Title: Francisella tularensis FTN_0439, Uncharacterized protein

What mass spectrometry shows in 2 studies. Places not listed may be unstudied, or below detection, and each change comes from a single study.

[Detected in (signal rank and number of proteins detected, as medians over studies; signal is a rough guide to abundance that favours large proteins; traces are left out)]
  cultured cells; no. 630 of 1300 (1 study)

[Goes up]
  lpxD1 null mutant vs wild type, both at 21 °C [membrane-enriched fraction of Francisella tularensis subsp. novicida U112 cultures]: 2.7-fold (n=3)
  lpxD1 null mutant vs wild type, both at 25 °C [membrane-enriched fraction of Francisella tularensis subsp. novicida U112 cultures]: 2.1-fold (n=3)
  lpxL null mutant vs wild type, both at 21 °C [membrane-enriched fraction of Francisella tularensis subsp. novicida U112 cultures]: 1.6-fold (n=3)